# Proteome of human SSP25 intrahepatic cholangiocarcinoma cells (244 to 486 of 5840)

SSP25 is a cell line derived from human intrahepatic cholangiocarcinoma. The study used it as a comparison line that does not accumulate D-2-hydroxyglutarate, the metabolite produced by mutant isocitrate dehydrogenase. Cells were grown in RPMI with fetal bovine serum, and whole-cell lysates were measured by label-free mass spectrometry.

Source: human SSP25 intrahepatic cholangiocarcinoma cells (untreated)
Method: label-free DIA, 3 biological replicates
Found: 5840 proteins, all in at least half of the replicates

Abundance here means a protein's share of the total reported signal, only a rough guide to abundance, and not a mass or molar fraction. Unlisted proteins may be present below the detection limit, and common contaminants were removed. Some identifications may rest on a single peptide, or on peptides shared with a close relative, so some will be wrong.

Rank	Symbol	Abundance (%)
244	MYO1C	0.065
245	SRSF1	0.065
246	MVP	0.065
247	MAPK1IP1L	0.065
248	SEC22B	0.065
249	TUBB8	0.065
250	VTA1	0.065
251	RPL35A	0.065
252	RPS24	0.065
253	AHNAK	0.064
254	CDV3	0.064
255	IGF2BP3	0.064
256	NAP1L1	0.064
257	RPS6	0.063
258	AKR1B10	0.063
259	CLTCL1	0.063
260	PRPF19	0.063
261	CCT4	0.063
262	EIF6	0.063
263	DYNC1H1	0.063
264	NSUN2	0.062
265	SYN1	0.062
266	SLC3A2	0.062
267	SAFB	0.061
268	NQO1	0.061
269	NOP2	0.06
270	YWHAE	0.06
271	ILF2	0.06
272	CAPZA2	0.059
273	CAPZB	0.059
274	DES	0.059
275	UFD1	0.059
276	TCP1	0.059
277	GDI2	0.059
278	SLC2A10	0.058
279	EIF3F	0.058
280	SNRPD1	0.058
281	RPS17	0.058
282	STOML2	0.058
283	ARPC5L	0.058
284	ENO3	0.058
285	RPS14	0.057
286	DSTN	0.057
287	RHOA	0.057
288	CAPNS1	0.057
289	RPL10	0.057
290	NRAS	0.056
291	GLUD1	0.056
292	RPL18A	0.056
293	TP53I3	0.056
294	RPL18	0.056
295	PSME3	0.055
296	GCLM	0.055
297	FARSA	0.055
298	PGRMC2	0.055
299	CCT6A	0.055
300	CUTA	0.055
301	PRKCSH	0.054
302	OLA1	0.054
303	CAPRIN1	0.054
304	RPS13	0.054
305	STIP1	0.054
306	RPL32	0.054
307	EIF5A	0.053
308	UMPS	0.053
309	PA2G4	0.053
310	SEPTIN9	0.052
311	HSPA2	0.052
312	DDT	0.052
313	ATIC	0.052
314	FH	0.051
315	XRCC6	0.051
316	EIF4H	0.051
317	BAX	0.051
318	SUPT16H	0.051
319	RAN	0.05
320	CMPK1	0.05
321	STMN1	0.05
322	MARS1	0.05
323	CKAP4	0.05
324	PGLS	0.05
325	CALU	0.05
326	GNAI2	0.049
327	MAP4	0.049
328	HSD17B10	0.049
329	PDCD5	0.049
330	EML2	0.049
331	GLS	0.049
332	IMPDH2	0.049
333	H2BC5	0.049
334	NSF	0.049
335	KPNA2	0.049
336	LRPPRC	0.048
337	NDFIP1	0.048
338	ALDH18A1	0.048
339	NPEPPS	0.048
340	CTTN	0.048
341	RPL19	0.048
342	RAP1B	0.048
343	KRT19	0.048
344	PAPSS2	0.047
345	FKBP2	0.047
346	RAB7A	0.047
347	DEK	0.047
348	SNU13	0.047
349	RPS3A	0.047
350	YWHAQ	0.047
351	PBDC1	0.047
352	IDH1	0.046
353	UBE2V2	0.046
354	ACTN4	0.046
355	KIF5B	0.046
356	NAP1L4	0.046
357	HADHA	0.046
358	COX5A	0.046
359	G3BP1	0.046
360	RHOC	0.046
361	TARS1	0.046
362	VARS1	0.046
363	MYO1B	0.046
364	SLC25A24	0.046
365	ITGAM	0.045
366	SFXN3	0.045
367	EIF4G1	0.045
368	CPNE1	0.045
369	NIT2	0.045
370	RPS27L	0.045
371	CDK9	0.045
372	ATP1A1	0.045
373	CALR	0.044
374	RPL23A	0.044
375	PSMB6	0.044
376	RPL7	0.044
377	TMEM109	0.044
378	TMPO	0.044
379	DDX5	0.044
380	RNH1	0.044
381	ACLY	0.044
382	PSMD14	0.043
383	EIF4A3	0.043
384	SERPINB6	0.043
385	PPP2R1A	0.043
386	HLA-A	0.043
387	ITGA3	0.043
388	RPL22	0.043
389	NUTF2	0.043
390	TLN2	0.043
391	EIF3A	0.043
392	DDX1	0.043
393	FARSB	0.042
394	CNPY2	0.042
395	SSRP1	0.042
396	NMT1	0.042
397	RUVBL1	0.042
398	RAC1	0.042
399	EHD2	0.042
400	ANXA7	0.042
401	RARS1	0.042
402	AKR1C4	0.042
403	UGDH	0.042
404	RPS27A	0.042
405	SRSF9	0.041
406	DDX39B	0.041
407	H3-7	0.041
408	STAT1	0.041
409	ATP5PD	0.041
410	A0A1B0GVF1	0.041
411	RPS26	0.041
412	DPYSL3	0.041
413	RTN4	0.041
414	YWHAB	0.041
415	DHX9	0.04
416	ARPC4	0.04
417	TRMT112	0.04
418	PTK2	0.039
419	PYCR2	0.039
420	PPIC	0.039
421	SUMF2	0.039
422	TUBA4A	0.039
423	VBP1	0.039
424	SEC31A	0.039
425	GRIPAP1	0.038
426	AK2	0.038
427	COPG1	0.038
428	U2AF1	0.038
429	PPIF	0.038
430	MTCH2	0.038
431	RBM14	0.038
432	LSM12	0.038
433	P4HA2	0.038
434	GLRX3	0.038
435	H2BK1	0.037
436	SH3BGRL3	0.037
437	CTPS1	0.037
438	BZW2	0.037
439	VAT1	0.037
440	EIF1	0.037
441	UBR4	0.037
442	RCC2	0.037
443	ATP5MG	0.037
444	VAV2	0.037
445	PABPC4	0.037
446	NUP155	0.037
447	GNA13	0.037
448	LGALS1	0.037
449	VPS35	0.036
450	IQGAP1	0.036
451	PSMA5	0.036
452	RPL38	0.036
453	DRG1	0.036
454	ATAD3A	0.036
455	RPS15A	0.036
456	MATR3	0.036
457	RAB24	0.036
458	CSE1L	0.036
459	AP2B1	0.036
460	ARHGDIB	0.036
461	EFTUD2	0.035
462	DPYSL2	0.035
463	LETM1	0.035
464	LAMC1	0.035
465	RAB8B	0.035
466	SLC25A6	0.035
467	CAD	0.035
468	HNRNPL	0.035
469	IDH3A	0.035
470	PTPA	0.035
471	TGM2	0.035
472	HNRNPUL2	0.035
473	AIP	0.035
474	ILF3	0.035
475	TNPO1	0.035
476	MAP1B	0.035
477	VASP	0.035
478	RPL10A	0.035
479	RPL8	0.035
480	AKR1A1	0.034
481	NLN	0.034
482	EMD	0.034
483	AIFM1	0.034
484	RBM3	0.034
485	PSMC6	0.034
486	YME1L1	0.034